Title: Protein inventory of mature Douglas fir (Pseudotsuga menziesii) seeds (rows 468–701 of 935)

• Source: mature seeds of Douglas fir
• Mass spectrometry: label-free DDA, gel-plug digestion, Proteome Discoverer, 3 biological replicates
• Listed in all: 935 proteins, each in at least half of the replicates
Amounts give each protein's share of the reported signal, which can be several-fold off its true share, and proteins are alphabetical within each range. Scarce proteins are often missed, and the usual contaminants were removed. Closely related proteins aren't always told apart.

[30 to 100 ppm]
• PSME_00000075-RA (alpha-mannosidase-like)
• PSME_00000532-RA (ketol-acid reductoisomerase, chloroplastic)
• PSME_00001073-RA (alcohol dehydrogenase 1)
• PSME_00001751-RA (UBP1-associated protein 2C-like)
• PSME_00002449-RA (60S ribosomal protein L7-2)
• PSME_00003830-RA
• PSME_00004528-RA (cytochrome c1-2, heme protein, mitochondrial)
• PSME_00007376-RA (alpha carbonic anhydrase 7-like)
• PSME_00007776-RA (protein disulfide isomerase-like protein)
• PSME_00008453-RA (heat shock 70 kDa protein-like)
• PSME_00010289-RA (succinate dehydrogenase)
• PSME_00011217-RA (exosome complex component RRP43-like)
• PSME_00012515-RA (LOW QUALITY PROTEIN: alpha-glucan phosphorylase, H isozyme-like)
• PSME_00014107-RA (chaperone protein ClpB3, chloroplastic)
• PSME_00018088-RA (general transcription factor IIF subunit 2-like)
• PSME_00019076-RA (Uncharacterized protein TCM_025858)
• PSME_00021059-RA (glucose-6-phosphate isomerase 1, chloroplastic)
• PSME_00025090-RA (probable L-ascorbate peroxidase 4-like)
• PSME_00025749-RA (proliferation-associated protein 2G4 isoform X1)
• PSME_00025843-RA (syntaxin-22-like)
• PSME_00025892-RA (far upstream element-binding protein 1-like)
• PSME_00026021-RA (carboxypeptidase Y-like)
• PSME_00027090-RA (dihydrolipoyllysine-residue succinyltransferase component of 2-oxoglutarate dehydrogenase complex 2, mitochondrial)
• PSME_00028783-RA (U4/U6 small nuclear ribonucleoprotein Prp31)
• PSME_00034776-RA (protein SRG1-like)
• PSME_00034789-RA
• PSME_00038635-RA (TOM1-like protein 2)
• PSME_00040999-RA (RAN GTPase-activating protein 2)
• PSME_00042744-RA (photosystem I reaction center subunit XI, chloroplastic)
• PSME_00047859-RA (plastocyanin-like domain protein)

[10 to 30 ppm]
• KRHB5_HUMAN
• PSME_00000044-RA (protein argonaute 1-like isoform X1)
• PSME_00000102-RA (psbP domain-containing protein 1, chloroplastic isoform X1)
• PSME_00000112-RA (oligouridylate-binding protein 1-like isoform X2)
• PSME_00000116-RA (YTH domain-containing family protein 1 isoform X1)
• PSME_00000126-RA (methylmalonate-semialdehyde dehydrogenase)
• PSME_00000147-RA (aldo-keto reductase family 4 member C9)
• PSME_00000265-RA (xylose isomerase)
• PSME_00000476-RA (ATP-dependent chaperone ClpB)
• PSME_00000549-RA (proline iminopeptidase)
• PSME_00000652-RA (alpha/beta fold hydrolase)
• PSME_00001141-RA (cystatin-1 isoform X1)
• PSME_00001196-RA (proteasome subunit beta type-5)
• PSME_00001215-RA (casein kinase II subunit alpha-like isoform X2)
• PSME_00001293-RA (protein FLX-like 2)
• PSME_00001427-RA (short-chain dehydrogenase/reductase family protein)
• PSME_00001438-RA (proteasome subunit beta type-2-B)
• PSME_00001455-RA (Glucose-6-phosphate isomerase isoform 1)
• PSME_00001524-RA (serine/threonine-protein phosphatase 6 regulatory subunit 3 isoform X3)
• PSME_00001820-RA (probable transaldolase)
• PSME_00001830-RA (40S ribosomal protein S15a-1 isoform X1)
• PSME_00001895-RA (protein notum homolog isoform X1)
• PSME_00002215-RA (clathrin light chain 2)
• PSME_00002235-RA (RNA-binding protein Nova-1 isoform X2)
• PSME_00002343-RA (glycogen phosphorylase 1-like)
• PSME_00002374-RA (heat shock 70 kDa protein 17)
• PSME_00002475-RA (cytochrome b6-f complex iron-sulfur subunit 2, chloroplastic)
• PSME_00002552-RA (universal stress protein A-like protein)
• PSME_00002566-RA (dihydrolipoyllysine-residue acetyltransferase component 4 of pyruvate dehydrogenase complex, chloroplastic)
• PSME_00002959-RA (Desiccation-related protein PCC13-62)
• PSME_00002971-RA (lysine--tRNA ligase-like isoform X1)
• PSME_00003150-RA (60S ribosomal protein L4)
• PSME_00003233-RA (pheophytinase, chloroplastic)
• PSME_00003310-RA (ras-related protein Rab7)
• PSME_00003421-RA (cytochrome c)
• PSME_00003459-RA (stromal 70 kDa heat shock-related protein, chloroplastic-like)
• PSME_00003831-RA (formin-1 isoform X1)
• PSME_00004141-RA (arginine--tRNA ligase, cytoplasmic)
• PSME_00004179-RA (coiled-coil domain-containing protein 18-like)
• PSME_00004401-RA (FRIGIDA-like protein 3)
• PSME_00004498-RA (coatomer subunit beta'-1-like isoform X1)
• PSME_00005064-RA (protein disulfide isomerase-like 2-3)
• PSME_00005065-RA (protein disulfide isomerase-like 2-3)
• PSME_00005278-RA (Ferritin 4 isoform 1)
• PSME_00005297-RA (probable inactive purple acid phosphatase 2)
• PSME_00005399-RA (glutamine--tRNA ligase)
• PSME_00005438-RA (60S ribosomal protein L17-2)
• PSME_00005603-RA (Asparagine synthetase 3 isoform 3)
• PSME_00005638-RA (aspartic proteinase nepenthesin-1-like)
• PSME_00005757-RA (3-ketoacyl-CoA reductase 1 isoform 1)
• PSME_00005856-RA (60S ribosomal protein L8)
• PSME_00005876-RA (protein transport protein SEC31 homolog B)
• PSME_00005939-RA (calnexin homolog)
• PSME_00006154-RA (probable Xaa-Pro aminopeptidase P isoform X2)
• PSME_00006195-RA (26S proteasome non-ATPase regulatory subunit 12 homolog A isoform X1)
• PSME_00006428-RA (universal stress protein A-like protein isoform X2)
• PSME_00006584-RA (dihydropyrimidine dehydrogenase)
• PSME_00006600-RA (protein transport protein SEC16B homolog)
• PSME_00006978-RA (nucleolin)
• PSME_00007301-RA (60S ribosomal protein L35a-3-like)
• PSME_00007928-RA (presequence protease 2, chloroplastic/mitochondrial-like isoform X2)
• PSME_00008134-RA (not_annotated)
• PSME_00008159-RA (dolichyl-diphosphooligosaccharide--protein glycosyltransferase subunit 2, partial)
• PSME_00008578-RA (aldose reductase)
• PSME_00008711-RA (proteasome subunit alpha type-2-B)
• PSME_00009029-RA (kinesin-like protein KCA2 isoform X1)
• PSME_00009333-RA (UBP1-associated protein 2B-like)
• PSME_00009588-RA (acyl-CoA-binding domain-containing protein 4-like isoform X2)
• PSME_00010325-RA (probable 3-hydroxyacyl-CoA dehydrogenase F54C8.1)
• PSME_00010906-RA (acetolactate synthase small subunit 1, chloroplastic-like)
• PSME_00010968-RA (T-complex protein 1 subunit gamma)
• PSME_00011076-RA (proteasome subunit alpha type-6)
• PSME_00011241-RA (polyadenylate-binding protein RBP45-like isoform X1)
• PSME_00011338-RA (stomatin-like protein 2, mitochondrial)
• PSME_00011419-RA (14-3-3-like protein GF14 iota)
• PSME_00011437-RA (small heat shock protein, chloroplastic)
• PSME_00011639-RA (LOW QUALITY PROTEIN: CO(2)-response secreted protease)
• PSME_00011903-RA (heat shock protein)
• PSME_00011993-RA (aspartate--tRNA ligase, cytoplasmic)
• PSME_00012821-RA (Uncharacterized protein isoform 3)
• PSME_00012872-RA (Copper ion binding isoform 1)
• PSME_00013250-RA (heterogeneous nuclear ribonucleoprotein Q isoform X2)
• PSME_00013324-RA (lipase-like PAD4)
• PSME_00013419-RA (dirigent protein 22-like)
• PSME_00013579-RA (DEAD-box ATP-dependent RNA helicase 56)
• PSME_00013615-RA (Endoplasmic reticulum vesicle transporter protein isoform 1)
• PSME_00014005-RA (RNA-binding family protein)
• PSME_00014265-RA (dnaJ protein ERDJ3B-like isoform X2)
• PSME_00014314-RA (probable protein phosphatase 2C 52)
• PSME_00014839-RA (ribonuclease P protein subunit p25-like protein isoform X4)
• PSME_00014971-RA (probable voltage-gated potassium channel subunit beta)
• PSME_00015525-RA (probable tRNA (guanine(26)-N(2))-dimethyltransferase 2)
• PSME_00015659-RA (dihydrolipoyl dehydrogenase 2, chloroplastic)
• PSME_00015903-RA (eukaryotic translation initiation factor 4G)
• PSME_00016171-RA (probable RNA-binding protein 46)
• PSME_00016277-RA (ubiquinol oxidase 1a, mitochondrial-like)
• PSME_00016525-RA (galactokinase)
• PSME_00016793-RA (T-complex protein 1 subunit alpha)
• PSME_00016794-RA (T-complex protein 1 subunit alpha)
• PSME_00017692-RA (vacuolar-sorting receptor 6)
• PSME_00017761-RA (40S ribosomal protein S23)
• PSME_00018188-RA (pyruvate dehydrogenase (acetyl-transferring) kinase, mitochondrial)
• PSME_00018263-RA (importin subunit alpha-1)
• PSME_00018317-RA (protein TOC75-3, chloroplastic)
• PSME_00018319-RA (peptidyl-prolyl cis-trans isomerase NIMA-interacting 4)
• PSME_00018457-RA (T-complex protein 1 subunit beta-like)
• PSME_00018733-RA (carotenoid 9,10(9',10')-cleavage dioxygenase)
• PSME_00018920-RA (2-oxoglutarate dehydrogenase, mitochondrial-like)
• PSME_00019422-RA (33 kDa ribonucleoprotein, chloroplastic)
• PSME_00020135-RA (DNA gyrase subunit B, chloroplastic/mitochondrial-like)
• PSME_00020438-RA (aquaporin PIP1-3-like)
• PSME_00020464-RA (phosphoglycerate kinase)
• PSME_00020927-RA (glycine-rich RNA-binding protein RZ1A-like)
• PSME_00021596-RA (U1 small nuclear ribonucleoprotein A-like isoform X1)
• PSME_00021951-RA (40S ribosomal protein S13)
• PSME_00022106-RA (translationally-controlled tumor protein homolog)
• PSME_00022126-RA (extradiol ring-cleavage dioxygenase-like)
• PSME_00022612-RA (dolichyl-diphosphooligosaccharide--protein glycosyltransferase subunit 1A)
• PSME_00022645-RA (probable polygalacturonase)
• PSME_00023028-RA (ABC transporter B family member 15-like)
• PSME_00023409-RA (argininosuccinate synthase, chloroplastic-like)
• PSME_00023444-RA (peptidase family protein)
• PSME_00023537-RA (14 kDa zinc-binding protein)
• PSME_00024130-RA (mannosylglycoprotein endo-beta-mannosidase-like)
• PSME_00024428-RA (E3 ubiquitin-protein ligase UPL2)
• PSME_00025010-RA (leucine--tRNA ligase, cytoplasmic)
• PSME_00025089-RA (L-ascorbate peroxidase 3, peroxisomal)
• PSME_00025259-RA (tRNA 2'-phosphotransferase 1)
• PSME_00025314-RA (3-ketoacyl-CoA thiolase 2, peroxisomal)
• PSME_00026274-RA (formate dehydrogenase, mitochondrial)
• PSME_00026488-RA (Alpha-amylase isozyme 2A)
• PSME_00026715-RA (10 kDa chaperonin-like)
• PSME_00026768-RA (prolyl endopeptidase-like)
• PSME_00026943-RA (late embryogenesis abundant protein D-34-like)
• PSME_00027822-RA (ranBP2-type zinc finger protein At1g67325-like)
• PSME_00028715-RA (prohibitin-1, mitochondrial)
• PSME_00029181-RA (retinol dehydrogenase 12-like isoform X1)
• PSME_00029229-RA (Calcium-binding EF-hand family protein)
• PSME_00029562-RA (ATP synthase CF0 B chain (chloroplast))
• PSME_00030831-RA (peroxisomal (S)-2-hydroxy-acid oxidase GLO1-like)
• PSME_00030932-RA (probable serine/threonine-protein kinase At5g41260)
• PSME_00031168-RA (T-complex protein 1 subunit epsilon-like)
• PSME_00031639-RA (zinc finger CCCH domain-containing protein 14-like)
• PSME_00031680-RA (delta-aminolevulinic acid dehydratase, chloroplastic isoform X1)
• PSME_00031733-RA (cinnamoyl-CoA reductase 1)
• PSME_00032248-RA (probable mannitol dehydrogenase)
• PSME_00032468-RA (ubiquitin conjugating enzyme 8, E2)
• PSME_00032739-RA (KH domain-containing protein At4g18375-like)
• PSME_00033089-RA (aldose 1-epimerase-like)
• PSME_00033236-RA (NADH dehydrogenase)
• PSME_00033267-RA (probable methionine--tRNA ligase isoform X4)
• PSME_00033280-RA (importin alpha, putative)
• PSME_00033495-RA (peptidyl-prolyl cis-trans isomerase FKBP15-1-like)
• PSME_00033945-RA (aspartic proteinase nepenthesin-2)
• PSME_00034293-RA (plastidial pyruvate kinase 2-like)
• PSME_00035440-RA (ubiquitin-like modifier-activating enzyme 5 isoform X1)
• PSME_00035895-RA (isocitrate dehydrogenase)
• PSME_00035961-RA (serine/arginine-rich splicing factor RS41 isoform X2)
• PSME_00036308-RA (basic 7S globulin 2 precursor small subunit, putative)
• PSME_00036537-RA (probable ribose-5-phosphate isomerase 3, chloroplastic)
• PSME_00037335-RA (protein RALF-like 33)
• PSME_00037338-RA (BAHD family acyltransferase, clade V)
• PSME_00037360-RA (60S ribosomal protein L10a-1-like)
• PSME_00037484-RA (KH domain-containing protein At4g18375-like)
• PSME_00037865-RA (endo-1,3)
• PSME_00037989-RA (serine/threonine-protein kinase SRK2E isoform X2)
• PSME_00038646-RA (outer envelope pore protein 16-2, chloroplastic-like isoform X2)
• PSME_00038759-RA (asparagine--tRNA ligase, cytoplasmic 1-like)
• PSME_00040085-RA (NADP-dependent D-sorbitol-6-phosphate dehydrogenase)
• PSME_00040253-RA
• PSME_00040287-RA (26S proteasome non-ATPase regulatory subunit 1 homolog A-like)
• PSME_00040896-RA (NADH dehydrogenase)
• PSME_00042725-RA (60S ribosomal protein L26-1)
• PSME_00042786-RA (protein CLP1 homolog)
• PSME_00043019-RA (probable glycerol-3-phosphate dehydrogenase)
• PSME_00043627-RA (hypersensitive-induced response protein 4)
• PSME_00044176-RA (putative UDP-rhamnose:rhamnosyltransferase 1)
• PSME_00044960-RA (4-hydroxyphenylpyruvate dioxygenase)
• PSME_00045104-RA (synaptotagmin-2)
• PSME_00045787-RA (mitochondrial carnitine/acylcarnitine carrier-like protein)
• PSME_00046202-RA (histone H2A variant)
• PSME_00046256-RA (primary amine oxidase-like)
• PSME_00046523-RA (probable protein phosphatase 2C 44)
• PSME_00046573-RA (probable pectinesterase 53)
• PSME_00047208-RA (glycine-rich RNA-binding protein 3, mitochondrial)
• PSME_00047454-RA (peroxidase A2-like)
• PSME_00047648-RA (LOW QUALITY PROTEIN: GDSL esterase/lipase At4g01130)
• PSME_00047885-RA (erlin-2-B)
• PSME_00048855-RA (methyl-CpG-binding domain-containing protein 11-like)
• PSME_00049106-RA (60S ribosomal protein L3)
• PSME_00049163-RA (glycine-rich RNA-binding protein blt801-like)
• PSME_00049304-RA (probable leucine-rich repeat receptor-like protein kinase At1g35710)
• PSME_00049361-RA (peroxidase 12-like)
• PSME_00049459-RA (probable transcription factor PosF21)
• PSME_00049802-RA (UDP-glycosyltransferase 92A1)
• PSME_00050816-RA (phenazine biosynthesis-like domain-containing protein 2)
• PSME_00053179-RA (17.6 kDa class I heat shock protein-like)
• PSME_00053512-RA (3-oxo-Delta(4,5)-steroid 5-beta-reductase)
• PSME_00053853-RA (ABA-inducible protein PHV A1-like)
• PSME_00054209-RA (feruloyl CoA ortho-hydroxylase 2-like)
• PSME_00054504-RA (Heterodimeric geranylgeranyl pyrophosphate synthase small subunit)
• PSME_00055015-RA (6-phosphogluconate dehydrogenase, decarboxylating 1, chloroplastic-like isoform X3)
• PSME_00055559-RA (3-oxo-Delta(4,5)-steroid 5-beta-reductase)
• PSME_00055770-RA (leucine-rich repeat extensin-like protein 4)